**Staphylococcus aureus JE2 grown on bovine serum agar compared with BHI agar [1-189 of 759]**

The MRSA strain JE2 was grown overnight either on agar containing adult bovine serum or on rich brain heart infusion (BHI) agar, and whole-cell soluble proteomes were compared. Serum limits free iron through host iron-binding proteins, and it provides fewer free nutrients than BHI. It also contains host fatty acids that S. aureus can take up into its membranes.

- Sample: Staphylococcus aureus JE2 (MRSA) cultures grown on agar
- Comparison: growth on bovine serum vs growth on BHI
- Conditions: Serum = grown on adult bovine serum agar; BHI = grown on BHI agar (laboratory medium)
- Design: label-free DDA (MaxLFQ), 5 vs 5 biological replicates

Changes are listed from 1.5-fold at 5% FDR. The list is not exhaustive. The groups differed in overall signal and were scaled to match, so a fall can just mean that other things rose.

Of 1297 proteins compared, 384 were higher and 375 lower in “Serum” than in “BHI”.

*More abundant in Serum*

| gene | protein name | fold change | consistent replicates | q |
| --- | --- | --- | --- | --- |
| metE | 5-methyltetrahydropteroyltriglutamate--homocysteine methyltransferase | 1000× | 5/5 | 8e-07 |
| ilvC | Ketol-acid reductoisomerase (NADP(+)) | 500× | 5/5 | 6e-08 |
| isdB | Iron-regulated surface determinant protein B | 490× | 5/5 | 2e-08 |
| dapA | 4-hydroxy-tetrahydrodipicolinate synthase | 450× | 5/5 | 2e-08 |
| purL | Phosphoribosylformylglycinamidine synthase subunit PurL | 440× | 5/5 | 3e-08 |
| tenA | Aminopyrimidine aminohydrolase | 400× | 5/5 | 3e-08 |
| purM | Phosphoribosylformylglycinamidine cyclo-ligase | 280× | 5/5 | 3e-07 |
| SAUSA300_1226 | Homoserine dehydrogenase | 220× | 5/5 | 3e-08 |
| SAUSA300_1291 | Uncharacterized hydrolase SAUSA300_1291 | 170× | 5/5 | 2e-09 |
| purN | Phosphoribosylglycinamide formyltransferase | 160× | 5/5 | 1e-08 |
| thiM | Hydroxyethylthiazole kinase | 130× | 5/5 | 4e-09 |
| purQ | Phosphoribosylformylglycinamidine synthase subunit PurQ | 92× | 5/5 | 1e-07 |
| purC | Phosphoribosylaminoimidazole-succinocarboxamide synthase | 80× | 5/5 | 3e-08 |
| isdE | High-affinity heme uptake system protein IsdE | 78× | 5/5 | 1e-05 |
| metN2 | Methionine import ATP-binding protein MetN 2 | 75× | 5/5 | 6e-08 |
| thrB | Homoserine kinase | 66× | 5/5 | 2e-08 |
| SAUSA300_0798 | Lipoprotein | 61× | 5/5 | 6e-09 |
| purD | Phosphoribosylamine--glycine ligase | 57× | 5/5 | 3e-07 |
| hisC | Putative pyridoxal phosphate-dependent acyltransferase | 52× | 5/5 | 2e-05 |
| acsA | Putative long chain fatty acid-CoA ligase VraA | 44× | 5/5 | 2e-08 |
| fadD | Acyl-CoA dehydrogenase FadD | 42× | 5/5 | 3e-07 |
| SAUSA300_2138 | Siderophore biosynthesis protein | 39× | 5/5 | 8e-08 |
| SAUSA300_0226 | enoyl-CoA hydratase | 38× | 5/5 | 1e-06 |
| purF | Amidophosphoribosyltransferase | 35× | 5/5 | 4e-07 |
| SAUSA300_1671 | HAD family hydrolase | 34× | 5/5 | 9e-07 |
| fhuA | Ferrichrome transport ATP-binding protein fhuA | 29× | 5/5 | 3e-08 |
| isdA | Iron-regulated surface determinant protein A | 28× | 5/5 | 2e-07 |
| purK | N5-carboxyaminoimidazole ribonucleotide synthase | 28× | 5/5 | 4e-07 |
| purE | N5-carboxyaminoimidazole ribonucleotide mutase | 23× | 5/5 | 2e-07 |
| thrC | Threonine synthase | 23× | 5/5 | 3e-09 |
| asd | Aspartate-semialdehyde dehydrogenase | 21× | 5/5 | 4e-07 |
| mgt | Monofunctional glycosyltransferase | 19× | 5/5 | 2e-05 |
| hisA | 1-(5-phosphoribosyl)-5-[(5-phosphoribosylamino)methylideneamino] imidazole-4-carboxamide isomerase | 17× | 5/5 | 0.0001 |
| SAUSA300_1174 | DUF3388 domain-containing protein | 16× | 5/5 | 9e-08 |
| SAUSA300_2497 | Aminotransferase | 16× | 5/5 | 3e-05 |
| SAUSA300_2554 | Sulfite reductase flavoprotein | 15× | 5/5 | 3e-08 |
| SAUSA300_0203 | Putative lipoprotein | 14× | 5/5 | 2e-06 |
| SAUSA300_2496 | D-lactate dehydrogenase | 12× | 5/5 | 3e-08 |
| SAUSA300_0356 | Cyclase family protein | 11× | 5/5 | 0.0002 |
| purS | Phosphoribosylformylglycinamidine synthase subunit PurS | 11× | 5/5 | 1e-07 |
| tarI | Ribitol-5-phosphate cytidylyltransferase | 10× | 5/5 | 2e-07 |
| bioA | Adenosylmethionine-8-amino-7-oxononanoate aminotransferase | 10× | 5/5 | 0.0004 |
| aroA | 3-phosphoshikimate 1-carboxyvinyltransferase | 8.9× | 5/5 | 2e-07 |
| pxpA | 5-oxoprolinase subunit A | 8.2× | 5/5 | 0.0007 |
| isdI | Heme oxygenase (staphylobilin-producing) 2 | 7.8× | 5/5 | 7e-07 |
| pyc | Pyruvate carboxylase | 7.5× | 5/5 | 2e-08 |
| SAUSA300_1020 | Glycerophosphoryl diester phosphodiesterase family protein | 7.4× | 5/5 | 5e-06 |
| rot | HTH-type transcriptional regulator rot | 7.3× | 5/5 | 2e-07 |
| SAUSA300_1978 | Ferric hydroxamate receptor | 7.3× | 5/5 | 0.0001 |
| SAUSA300_2449 | Putative transporter | 7× | 5/5 | 0.0001 |
| SAUSA300_1683 | Chorismate mutase/phospho-2-dehydro-3-deoxyheptonate aldolase | 6.8× | 5/5 | 8e-08 |
| glnA | Glutamine synthetase | 6.8× | 5/5 | 7e-08 |
| SAUSA300_2159 | Aldo/keto reductase family protein | 6.4× | 5/5 | 1e-05 |
| SAUSA300_0952 | Aminotransferase | 6.3× | 5/5 | 4e-06 |
| dabA | Probable inorganic carbon transporter subunit DabA | 6.3× | 5/5 | 0.01 |
| hrcA | Heat-inducible transcription repressor HrcA | 6.2× | 5/5 | 3e-05 |
| msrA | Peptide methionine sulfoxide reductase MsrA | 6.2× | 5/5 | 9e-07 |

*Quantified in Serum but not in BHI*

| gene name | description | replicates detected |
| --- | --- | --- |
| metN1 | Methionine import ATP-binding protein MetN 1 | 5/5 |
| SAUSA300_0119 | Ornithine cyclodeaminase | 5/5 |
| hisD | Histidinol dehydrogenase | 5/5 |
| hisH | Imidazole glycerol phosphate synthase subunit HisH | 5/5 |
| hisIE | Histidine biosynthesis bifunctional protein HisIE | 5/5 |
| hisF | Imidazole glycerol phosphate synthase subunit HisF | 5/5 |
| isdC | Iron-regulated surface determinant protein C | 5/5 |
| bioD | ATP-dependent dethiobiotin synthetase BioD | 5/5 |
| SAUSA300_2207 | Xanthine/uracil permease family protein | 5/5 |
| SAUSA300_2619 | DNA-directed RNA polymerase subunit delta | 5/5 |
| SAUSA300_1372 | Helicase Helix-turn-helix domain-containing protein | 5/5 |
| ilvA | L-threonine dehydratase biosynthetic IlvA | 5/5 |
| SAUSA300_0360 | Cys/Met metabolism PLP-dependent enzyme | 5/5 |
| hisZ | ATP phosphoribosyltransferase regulatory subunit | 5/5 |
| ggt | Glutathione hydrolase proenzyme | 5/5 |
| alr2 | Alanine racemase | 5/5 |
| SAUSA300_0977 | Cobalt transport family protein | 5/5 |
| SAUSA300_2538 | Amino acid permease family protein | 5/5 |
| SAUSA300_0125 | Pyridoxal-dependent decarboxylase | 5/5 |
| SAUSA300_0328 | lipoate--protein ligase | 5/5 |
| ribD | Riboflavin biosynthesis protein RibD | 5/5 |
| SAUSA300_0914 | Sodium:alanine symporter family protein | 5/5 |
| SAUSA300_2539 | Aminotransferase | 5/5 |
| SAUSA300_1871 | Uncharacterized protein | 5/5 |
| SAUSA300_2615 | Uncharacterized protein | 5/5 |
| SAUSA300_1566 | Carboxyltransferase domain-containing protein | 5/5 |
| psuG | Pseudouridine-5-phosphate glycosidase | 5/5 |
| SAUSA300_2614 | Putative lipoprotein | 5/5 |
| SAUSA300_2616 | Cobalt transport family protein | 5/5 |
| SAUSA300_2370 | Putative 8-amino-7-oxononanoate synthase | 5/5 |
| tyrA | Prephenate dehydrogenase | 5/5 |
| trpD | Anthranilate phosphoribosyltransferase | 5/5 |
| SAUSA300_0359 | Trans-sulfuration enzyme family protein | 5/5 |
| SAUSA300_0338 | Glyoxalase family protein | 5/5 |
| mgtE | Magnesium transporter MgtE | 4/5 |
| SAUSA300_0314 | Sodium:solute symporter family protein | 5/5 |
| pfoR | Perfringolysin O regulator protein | 5/5 |
| hisG | ATP phosphoribosyltransferase | 4/5 |

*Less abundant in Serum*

| gene | protein | fold change | consistent replicates | q |
| --- | --- | --- | --- | --- |
| ald1 | Alanine dehydrogenase 1 | 890× | 5/5 | 1e-08 |
| SAUSA300_0172 | Uncharacterized protein | 700× | 4/4 | 4e-06 |
| SAUSA300_0234 | nitric oxide dioxygenase | 650× | 5/5 | 9e-07 |
| sdrD | Serine-aspartate repeat-containing protein D | 530× | 5/5 | 5e-08 |
| tdcB | L-threonine dehydratase catabolic TdcB | 520× | 5/5 | 2e-07 |
| SAUSA300_0839 | NIF system FeS cluster assembly NifU C-terminal domain-containing protein | 320× | 5/5 | 3e-08 |
| SAUSA300_2579 | N-acetylmuramoyl-L-alanine amidase domain protein | 190× | 5/5 | 1e-07 |
| SAUSA300_1180 | Phage protein | 170× | 5/5 | 5e-08 |
| adhE | Aldehyde-alcohol dehydrogenase | 160× | 5/5 | 4e-07 |
| SAUSA300_1067 | Antibacterial protein | 140× | 4/4 | 2e-07 |
| SAUSA300_2639 | Cold shock protein CspA | 72× | 2/2 | 1e-05 |
| seq | Staphylococcal enterotoxin Q | 67× | 3/3 | 3e-06 |
| isdH | Iron-regulated surface determinant protein H | 61× | 5/5 | 2e-06 |
| psmA1/psmA2 | Phenol-soluble modulin alpha 1 peptide | 61× | 4/4 | 7e-05 |
| sdrE | Serine-aspartate repeat-containing protein E | 52× | 5/5 | 0.0002 |
| ldh1 | L-lactate dehydrogenase 1 | 50× | 5/5 | 6e-08 |
| argF | Ornithine carbamoyltransferase | 50× | 3/3 | 1e-06 |
| SAUSA300_0277 | Putative staphyloxanthin biosynthesis protein | 49× | 3/3 | 3e-06 |
| SAUSA300_1236 | CAP domain-containing protein | 46× | 2/2 | 8e-06 |
| glpQ | Glycerophosphoryl diester phosphodiesterase | 43× | 4/4 | 4e-06 |
| SAUSA300_0929 | Uncharacterized protein | 36× | 5/5 | 2e-05 |
| psmA4 | Phenol-soluble modulin alpha 4 peptide | 33× | 5/5 | 3e-08 |
| opuCc | Glycine betaine/carnitine/choline ABC transporter | 32× | 4/4 | 8e-06 |
| SAUSA300_2581 | Putative surface anchored protein | 31× | 5/5 | 7e-06 |
| adh | Alcohol dehydrogenase | 28× | 5/5 | 2e-09 |
| SAUSA300_0777 | Cold shock protein CspA | 26× | 5/5 | 6e-07 |
| clfB | Clumping factor B | 25× | 5/5 | 2e-06 |
| pflB | Formate acetyltransferase | 25× | 5/5 | 2e-09 |
| SAUSA300_1010 | DUF2197 domain-containing protein | 23× | 5/5 | 6e-07 |
| SAUSA300_1975 | Uncharacterized leukocidin-like protein 2 | 23× | 5/5 | 3e-08 |
| isaA | Probable transglycosylase IsaA | 23× | 5/5 | 1e-06 |
| SAUSA300_2402 | Antitoxin | 21× | 5/5 | 2e-06 |
| coa | Staphylocoagulase | 20× | 5/5 | 9e-05 |
| copZ | Copper chaperone CopZ | 18× | 5/5 | 1e-07 |
| SAUSA300_2503 | Secretory antigen SsaA | 17× | 5/5 | 3e-08 |
| clfA | Clumping factor A | 16× | 5/5 | 4e-06 |
| SAUSA300_1932 | Conserved hypothetical phage protein | 16× | 2/2 | 0.0002 |
| SAUSA300_1230 | Uncharacterized protein | 15× | 5/5 | 1e-06 |
| rpsU | Small ribosomal subunit protein bS21 | 15× | 5/5 | 0.004 |
| SAUSA300_1857 | Cytosolic protein | 15× | 5/5 | 8e-08 |
| pbpA | Penicillin-binding protein 1 | 15× | 4/4 | 1e-05 |
| SAUSA300_0136 | Cell wall surface anchor family protein | 15× | 5/5 | 2e-07 |
| SAUSA300_0769 | Putative lipoprotein | 14× | 5/5 | 5e-07 |
| SAUSA300_1974 | Uncharacterized leukocidin-like protein 1 | 14× | 5/5 | 2e-07 |
| SAUSA300_0767 | Uncharacterized protein | 13× | 2/2 | 2e-05 |
| SAUSA300_1204 | DNA-binding protein | 13× | 5/5 | 1e-06 |
| SAUSA300_1303 | YozC | 13× | 5/5 | 2e-07 |
| SAUSA300_2212 | DNA repair/chromosome segregation ATPase | 12× | 5/5 | 6e-06 |
| SAUSA300_2257 | DUF1641 domain-containing protein | 12× | 5/5 | 3e-07 |
| cspA | Cold shock protein CspA | 12× | 5/5 | 1e-07 |
| ltaS | Lipoteichoic acid synthase | 11× | 5/5 | 7e-07 |
| SAUSA300_0025 | 5-nucleotidase family protein | 11× | 5/5 | 0.0006 |
| SAUSA300_1058 | Alpha-hemolysin | 11× | 5/5 | 9e-07 |
| sdrC | Serine-aspartate repeat-containing protein C | 11× | 4/4 | 7e-06 |
| ssaA | Secretory antigen SsaA | 11× | 5/5 | 2e-07 |
| SAUSA300_2164 | Uncharacterized protein | 11× | 5/5 | 1e-07 |
| infA | Translation initiation factor IF-1 | 10× | 5/5 | 5e-06 |
| SAUSA300_2343 | nitrate reductase (quinone) | 9.9× | 4/4 | 2e-05 |

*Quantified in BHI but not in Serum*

| gene name | name | replicates detected |
| --- | --- | --- |
| SAUSA300_0723 | GrpB family protein | 5/5 |
| SAUSA300_2042 | HMA domain-containing protein | 5/5 |
| SAUSA300_0778 | Uncharacterized protein | 5/5 |
| pflA | Pyruvate formate-lyase-activating enzyme | 5/5 |
| sspB | Cysteine protease | 5/5 |
| SAUSA300_1891 | NETI motif-containing protein | 5/5 |
| SAUSA300_0407 | Exotoxin | 5/5 |
| SAUSA300_0651 | N-acetylmuramoyl-L-alanine amidase | 5/5 |
| SAUSA300_1853 | Transcriptional regulator | 5/5 |
| SAUSA300_2544 | YozE SAM-like domain-containing protein | 5/5 |
| SAUSA300_0409 | Myeloperoxidase inhibitor SPIN | 5/5 |
| lipA | Lipoyl synthase | 5/5 |
| ftsL | Cell division protein FtsL | 5/5 |
| rlmN | Probable dual-specificity RNA methyltransferase RlmN | 5/5 |
| SAUSA300_1505 | Metallo-beta-lactamase domain-containing protein | 5/5 |
| rpmG1 | Large ribosomal subunit protein bL33A | 5/5 |
| hrtB | Putative hemin transport system permease protein HrtB | 4/5 |
| SAUSA300_0408 | Putative surface protein | 5/5 |
| SAUSA300_0027 | Uncharacterized protein | 4/5 |
| SAUSA300_0420 | Cytosolic protein | 5/5 |
| lacA | Galactose-6-phosphate isomerase subunit LacA | 4/5 |
| SAUSA300_2574 | Low-complexity protein | 4/5 |
| splE | Serine protease SplE | 5/5 |
| epiB | Lantibiotic epidermin biosynthesis protein EpiB | 4/5 |
| sraP | Serine-rich adhesin for platelets | 4/5 |
| SAUSA300_0779 | Phage protein | 5/5 |
| SAUSA300_1361 | Heptaprenyl pyrophosphate synthase subunit A | 4/5 |
| arcB | Ornithine carbamoyltransferase | 5/5 |
| trmR | tRNA 5-hydroxyuridine methyltransferase | 5/5 |
| SAUSA300_0656 | DUF985 domain-containing protein | 4/5 |
| gntK | Gluconate kinase | 5/5 |
| treR | Trehalose operon repressor | 5/5 |
| SAUSA300_0587 | DUF443 domain-containing protein | 5/5 |
| SAUSA300_1740 | DUF4352 domain-containing protein | 5/5 |
| SAUSA300_2559 | DNA-binding response regulator | 5/5 |
| SAUSA300_0414 | Uncharacterized lipoprotein SAUSA300_0414 | 5/5 |

Serum-grown bacteria raise iron acquisition proteins (IsdA, IsdB, IsdC, IsdE, FhuA and siderophore synthesis enzymes), a typical response to iron limitation. They also raise enzymes of de novo purine, methionine, histidine and branched-chain amino acid synthesis. Fermentative enzymes (AdhE, Ldh1, PflB, Adh), phenol-soluble modulins and the surface adhesins SdrD, SdrE and ClfB are lower than on rich BHI, so part of the change reflects the general difference in nutrient richness and growth state between the two media.